Glycerophosphoric acid

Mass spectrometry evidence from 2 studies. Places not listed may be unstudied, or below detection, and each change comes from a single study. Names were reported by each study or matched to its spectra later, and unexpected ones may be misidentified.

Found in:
  colonized wood (Exidia glandulosa with Fagus sylvatica); 1 study
  urine (Homo sapiens); 1 study
  colonized wood (Mucidula mucida with Fagus sylvatica); 1 study